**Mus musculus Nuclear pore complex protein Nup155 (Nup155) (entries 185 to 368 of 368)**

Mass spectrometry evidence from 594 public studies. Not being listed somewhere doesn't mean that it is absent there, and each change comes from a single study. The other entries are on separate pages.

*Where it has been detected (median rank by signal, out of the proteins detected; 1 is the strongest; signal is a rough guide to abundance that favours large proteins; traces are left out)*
• femur | #1900 of 6200 (1 study)
• cardiac endothelial cells | #1100 of 2100 (1 study)
• dentate gyrus granule cell layer | #1500 of 3700 (1 study)
• liver sinusoidal endothelial cells | #2000 of 6500 (1 study)
• Pfa1 embryonic fibroblasts | #1100 of 1900 (1 study)
• skin | #1800 of 5500 (2 studies, 1800 to 1900)
• mini-oocytes | #1900 of 6000 (1 study)
• brain endothelial cells | #1600 of 4300 (5 studies, 900 to 2000)
• bone marrow inflammatory monocytes | #2100 of 6700 (1 study)
• stomach | #2200 of 7700 (3 studies, 2100 to 3400)
• cortex | #1900 of 5400 (2 studies, 1300 to 2400)
• lung | #2000 of 6000 (16 studies, middle half 1400 to 2200)
• Paneth cells (Mus musculus with Salmonella enterica) | #1700 of 4600 (1 study)
• forepaw | #1500 of 3500 (1 study)
• embryonic cerebral cortex | #2000 of 6200 (2 studies, 1500 to 2500)
• marginal zone B cells | #1800 of 4900 (1 study)
• splenic marginal zone B cells | #1800 of 4900 (1 study)
• heart left ventricle | #1800 of 5100 (2 studies, 1700 to 2000)
• Paneth cells | #1700 of 4600 (1 study)
• C2C12 myotubes | #1600 of 3800 (3 studies, 850 to 2000)
• left ventricle | #1800 of 4900 (4 studies, 1300 to 2700)
• calvarial osteoblasts | #1800 of 4800 (1 study)
• peritoneal exudate cells | #1800 of 4700 (1 study)
• embryo | #1900 of 5400 (2 studies, 660 to 3200)
• glomerulus | #1700 of 4200 (3 studies, 1600 to 2900)
• lacrimal gland | #1000 of 1500 (1 study)
• nucleus pulposus | #1700 of 4300 (1 study)
• bone marrow-derived dendritic cells | #1500 of 3200 (1 study)
• full-grown oocytes | #1600 of 3800 (2 studies, 1400 to 1900)
• round spermatids | #2100 of 6100 (2 studies, 1300 to 3000)
• lens | #1500 of 3100 (2 studies, 1400 to 1600)
• colon | #1800 of 4400 (8 studies, middle half 1700 to 2100)
• splenic CD4+ T cells | #1100 of 1700 (1 study)
• mixed forebrain culture | #1600 of 3300 (1 study)
• peritoneal macrophages | #2400 of 6800 (1 study)
• induced regulatory T cells | #1800 of 3800 (1 study)
• bone marrow-derived macrophages (Mus musculus with Mycobacterium avium) | #1300 of 2100 (1 study)
• cortical GFP-negative cells | #1900 of 3900 (2 studies, 1600 to 2200)
• 3T3-L1 adipocytes | #1600 of 3000 (1 study)
• Hepa 1-6 cells | #2400 of 6100 (2 studies, 1600 to 3100)
• heart | #2000 of 4500 (13 studies, middle half 1500 to 2400)
• retina | #2100 of 4600 (8 studies, middle half 1500 to 2500)
• large intestine | #2600 of 7300 (1 study)
• small intestine | #2400 of 6000 (2 studies, 1600 to 3100)
• right ventricle | #2200 of 4900 (3 studies, 1200 to 2400)
• cultured microglia | #2600 of 7000 (1 study)
• aorta | #2100 of 4600 (2 studies, 2000 to 2300)
• submandibular gland | #1900 of 3900 (1 study)
• sublingual gland | #1900 of 3900 (1 study)
• cerebral cortex | #2600 of 6600 (9 studies, middle half 2100 to 3200)
• 4-cell embryo | #1900 of 3600 (2 studies, 1200 to 2600)
• cerebellum | #2500 of 6000 (7 studies, 1100 to 3300)
• late 2-cell embryo | #2300 of 5200 (2 studies, 1800 to 2800)
• brain | #2400 of 5900 (31 studies, middle half 2000 to 3000)
• pancreatic cancer cells | #2700 of 7100 (1 study)
• pancreatic islets | #2500 of 5900 (5 studies, 52 to 3000)
• liver | #2400 of 5300 (65 studies, middle half 1800 to 2900)
• quadriceps muscle | #2200 of 4700 (2 studies, 2100 to 2400)
• neuroblastoma tumor | #3000 of 8200 (2 studies, 1800 to 4100)
• kidney | #2500 of 5700 (19 studies, middle half 2000 to 2900)
• thoracic aorta | #3000 of 7900 (1 study)
• gonadal adipose tissue | #2700 of 6400 (1 study)
• late 1-cell embryo | #2500 of 5200 (2 studies, 2100 to 2800)
• kidney tubules | #2700 of 6100 (2 studies, 2400 to 2900)
• hippocampal CA pyramidal cell layer | #2100 of 3800 (1 study)
• RAW264.7 cells (Mus musculus with Streptococcus suis) | #1800 of 2800 (1 study)
• tibialis anterior muscle | #1900 of 3000 (1 study)
• muscle | #2100 of 3500 (1 study)
• striatum | #2900 of 6500 (5 studies, 2000 to 3200)
• MII oocytes | #2600 of 5200 (2 studies, 2300 to 2900)
• hippocampus | #2600 of 5000 (20 studies, middle half 2100 to 3200)
• jejunum | #2700 of 5400 (3 studies, 1700 to 2900)
• blood myeloid cells | #2800 of 6000 (1 study)
• GT1-7 cells | #2300 of 3700 (1 study)
• pancreas | #3100 of 7000 (3 studies, 1100 to 3200)
• skeletal muscle | #2400 of 4200 (6 studies, 1000 to 2800)
• cortico-hippocampal neurons | #2400 of 3800 (1 study)
• prefrontal cortex | #3100 of 6200 (3 studies, 2100 to 3400)
• sciatic nerve | #3300 of 7000 (3 studies, 1200 to 3300)
• subcutaneous adipose tissue | #3700 of 8700 (1 study)
• visceral adipose tissue | #3700 of 8700 (1 study)
• nucleus accumbens | #2900 of 5400 (1 study)
• cecum | #2600 of 4200 (1 study)
• oocytes | #2500 of 3900 (3 studies, 2400 to 2600)
• soleus muscle | #2900 of 4900 (4 studies, 920 to 3300)
• adipose tissue | #3300 of 6500 (1 study)
• mast cells | #3300 of 6600 (1 study)
• epididymal white adipose tissue | #3100 of 5500 (4 studies, 2000 to 3300)
• brown adipose tissue | #2800 of 4700 (8 studies, middle half 2000 to 3500)
• liver-recruited macrophages | #2800 of 4600 (1 study)
• hippocampal neurons | #3800 of 7300 (2 studies, 3600 to 4000)
• subcutaneous white adipose tissue | #3500 of 6100 (3 studies, 2900 to 3500)
• hypothalamus | #3800 of 6300 (3 studies, 2800 to 4600)
• midbrain | #3500 of 5100 (1 study)

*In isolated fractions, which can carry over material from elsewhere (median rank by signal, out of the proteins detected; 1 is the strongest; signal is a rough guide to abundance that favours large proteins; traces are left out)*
• C2C12 cells, nucleus | #140 of 5800 (1 study)
• brain, pericentric heterochromatin | #150 of 2800 (1 study)
• liver, pericentric heterochromatin | #140 of 2100 (1 study)
• early differentiated embryonic stem cells, chromatin | #200 of 4200 (1 study)
• brain, nucleus | #190 of 3100 (1 study)
• epiblast stem cells, chromatin | #220 of 4000 (1 study)
• pluripotent stem cells, chromatin | #290 of 5600 (1 study)
• embryonic stem cells, chromatin | #250 of 3900 (4 studies, 150 to 550)
• embryonic stem cells, nuclear extract | #240 of 3200 (2 studies, 110 to 370)
• mesothelial cells, membranes | #420 of 6000 (1 study)
• pancreas, soluble fraction | #400 of 4000 (1 study)
• small intestinal epithelial cells, membranes | #570 of 6400 (1 study)
• hepatic stellate cells, membranes | #440 of 3900 (1 study)
• liver, nucleus | #410 of 2800 (1 study)
• gonadal white adipocytes, culture medium | #670 of 6900 (1 study)
• C2C12 cells, cytoplasm | #780 of 6900 (1 study)
• embryonic stem cells, nucleus | #720 of 4200 (3 studies, 540 to 760)
• J774 macrophages, light membranes | #770 of 3100 (1 study)
• liver, membranes | #860 of 3400 (1 study)
• stem cells, chromatin | #990 of 4300 (1 study)
• liver, nuclear extract | #1200 of 6500 (1 study)
• embryonic stem cells, cytosol | #890 of 3300 (1 study)
• bone marrow, membranes | #1500 of 8500 (1 study)
• MH-S cells, extracellular vesicles | #1000 of 4300 (1 study)
• cerebral cortex, synaptoneurosomes | #1800 of 8600 (1 study)
• heart, membranes | #1300 of 4900 (1 study)
• lung, nuclear extract | #1700 of 7400 (1 study)
• kidney, nuclear extract | #1900 of 7200 (1 study)

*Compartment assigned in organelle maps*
• nucleus | kidney, liver, tibialis anterior muscle, RAW264.7 cells

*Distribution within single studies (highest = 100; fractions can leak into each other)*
• blastocyst 100, morula 17, 4-cell embryo 6
• right atrium 100, left atrium 95, right ventricle 56, left ventricle 36
• blastocyst 100, morula 56, 8-cell embryo 55, 4-cell embryo 41, down to MII oocytes 35
• microglia 100, BV-2 cells 66, cultured microglia 22
• bone marrow 100, spleen 87, small intestine 76, lung 71, down to heart 25
• paw skin 100, dorsal root ganglion 85, dorsal spinal cord 53, sciatic nerve 13
• fractions of neural stem cells: nucleus 100, whole 47, cytosol 12
• fractions of 4T1 cells: blebbisomes 100, 2800 g pellet 59, large extracellular vesicles 59, small extracellular vesicles 26, down to motile vesicles 10

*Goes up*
• anti-IgM + anti-CD40 (40 h) vs naive [B cells purified from lymph nodes of adult C57BL/6 mice]: 1.6x (n=3)
• anti-IgM + anti-CD40 + IL-4 (40 h) vs naive [B cells purified from lymph nodes of adult C57BL/6 mice]: 1.6x (n=3)
• blastocyst vs full-grown oocyte [blastocysts from C57BL/6J female x PWK/PhJ male mice, cultured in vitro from 8-cell embryos vs full-grown oocytes of C57BL/6J female mice]: 3.1x (n=2)
• CYLD-deficient vs wild-type, day 3 of reprogramming [mouse embryonic fibroblasts and early iPSC colonies during reprogramming with Yamanaka factors]: 1.7x (n=3)
• CYLD-deficient vs wild-type, day 4 of reprogramming [mouse embryonic fibroblasts and early iPSC colonies during reprogramming with Yamanaka factors]: 1.9x (n=3)
• 8 weeks high-fat diet vs 8 weeks regular chow [epididymal visceral white adipose tissue of mice]: 3.1x (n=5)
• hepatocyte-specific Atg7 knockout vs control [cytoplasmic fraction of livers from 3-month-old C57BL/6 mice]: 2.2x
• hepatocyte Atg7 knockout with p62 S351A vs control [cytoplasmic fraction of livers from 3-month-old C57BL/6 mice]: 2.2x
• partial hepatectomy vs control [liver of mice]: 1.5x (n=7)
• 24 h 2D culture of primary hepatocytes vs whole liver [primary hepatocytes isolated from liver of adult male C57BL/6NTac mice and 2D-cultured vs liver of adult male C57BL/6NTac mice]: 1.9x (n=8)
• Maea conditional knockout (Vav1-Cre) vs wild type [sorted blood reticulocytes of mice]: 1.5x (n=2)

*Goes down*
• rapamycin vs no rapamycin, both with anti-IgM + anti-CD40 + IL-4 [primary B cells from mouse lymph nodes, activated in culture]: 1.6x (n=3)
• aged vs postnatal day 25 [brain of mice]: 2.2x (n=3)
• 4 weeks vs 1 week of age [kidney of C57BL/6J mice]: 1.6x (n=10)
• hepatocyte Tsc1 knockout with RagA GTP vs wild type [livers of adult female mice after 24 h fasting]: 1.3x (n=4)
• Bothrops jararaca venom (3 h) vs saline [lung of mice]: 1.6x (n=6)
• IL-4 vs untreated [cultured primary mouse mast cells]: 1.7x (n=4)
• IgE and IL-4 vs untreated [cultured primary mouse mast cells]: 2.2x (n=4)
• E15.5 vs E14 [neocortex lysate of CD-1 mice]: 1.7x (n=3)
• valinomycin vs vehicle [mouse NIH-3T3 fibroblasts]: quantified only in DMSO control (n=3)
• postnatal day 5 vs day 2 [oocytes isolated from mouse ovaries]: 1.9x (n=6)
• round spermatids vs late diplotene spermatocytes [sorted male germ cells from mouse testis]: 1.6x (n=3)

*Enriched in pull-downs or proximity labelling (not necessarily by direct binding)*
• TurboID-expressing cells vs untransduced cells, both with biotin and PBS [streptavidin pull-downs of biotinylated proteins from BV-2 mouse microglia expressing TurboID alone vs streptavidin pull-downs of biotinylated proteins from untransduced BV-2 mouse microglia]: quantified only in TurboID PBS (n=3)
• anti-GR pull-down vs IgG pull-down, in wild-type cells [anti-GR ChIP pull-downs from mouse embryonic fibroblasts]: quantified only in wild-type GR (n=3)
• EdU pulse-chase (2 h) vs DMSO control with 2 h chase [streptavidin pull-downs of EdU-labelled DNA-bound proteins from murine polyomavirus-infected C57 mouse embryonic fibroblasts]: 8.7x (n=5)
• anti-α5 IP vs anti-Gria2/3 control IP [immunoprecipitates from mouse hippocampus extract]: 7.9x (n=4)
• HA-mGBP2 pull-down vs empty vector pull-down, both infected with Toxoplasma gondii ME49 for 2 h [anti-HA pull-downs from IFN-γ-stimulated mGBP2-knockout mouse embryonic fibroblasts]: 3.3x (n=5)
• anti-α5 IP vs anti-Gria2/3 control IP [immunoprecipitates from mouse olfactory bulb extract]: 7.6x (n=4)

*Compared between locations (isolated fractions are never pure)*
• MoVes vs large EVs [extracellular vesicles from mouse 4T1 breast cancer cells]: 5.7x lower (n=3)
• brain capillary fraction vs whole brain lysate [Mus musculus]: 2.8x higher (n=4)
• isolated brain endothelial cells vs full brain tissue [Mus musculus]: 3.2x higher (n=4)
• dentate gyrus granule cells vs CA pyramidal cells [Mus musculus]: 1.9x higher (n=2)
• dorsal spinal cord vs dorsal root ganglia [Mus musculus]: 1.6x lower (n=6)
• kidney vs liver, ZT4 [Mus musculus nuclear extract]: 1.9x lower (n=3)
• kidney vs liver, ZT7 [Mus musculus nuclear extract]: 1.8x lower (n=3)
• left atrium vs left ventricle [heart tissue of mice]: 2.6x higher (n=3)
• liver vs brain [Mus musculus]: 1.3x higher (n=2)
• lung vs liver, ZT7 [Mus musculus nuclear extract]: 2.7x lower (n=3)
• nucleus vs whole cell input [mouse neural stem cells]: 2.1x higher (n=4)
• nucleus vs cytosol [mouse neural stem cells]: 8.1x higher (n=4)
• outer nuclear layer vs photoreceptor segments, in control mice [Mus musculus]: 14x higher (n=6)
• right atrium vs right ventricle [heart tissue of mice]: 1.8x higher (n=3)
• TIS vs parental cell lysate [Mus musculus T-cell blasts]: 5.3x lower (n=3)
• exosomes vs parental cell lysate [Mus musculus T-cell blasts]: 5x lower (n=3)
• TIS vs parental cell lysate [Mus musculus T-cell blasts]: 8.3x lower (n=3)
• exosomes vs parental cell lysate [Mus musculus T-cell blasts]: 9.7x lower (n=3)
• thymus vs spleen [Mus musculus]: 1.7x higher (n=3)

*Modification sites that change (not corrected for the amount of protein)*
• S1006 phosphorylation (Q99P88): human ULK1 re-expression vs vector control, both starved in HBSS [ULK1/ULK2 double knockout mouse embryonic fibroblasts]: 4.3x higher (n=5)
• S1238 phosphorylation (Q99P88): human ULK1 re-expression vs vector control, both starved in HBSS [ULK1/ULK2 double knockout mouse embryonic fibroblasts]: 9.5x higher (n=5)
• S992 phosphorylation (Q99P88): 32 °C vs 37 °C, both in 350 mOsm/l medium [quiescent primary lung fibroblasts from mice, grown to confluence in culture]: 1.5x lower (n=2)
• S994 phosphorylation (Q99P88): insulin (100 nM, 10 min) vs no insulin, in antimycin A-treated cells [mouse 3T3-L1 adipocytes differentiated in culture]: 1.6x higher (n=4)
• S994 phosphorylation (Q99P88): chronic insulin vs untreated, both insulin-stimulated [mouse 3T3-L1 adipocytes differentiated in culture]: 2.8x lower (n=4)
• S994 phosphorylation (Q99P88): TNF vs untreated, both insulin-stimulated [mouse 3T3-L1 adipocytes differentiated in culture]: 1.6x lower (n=4)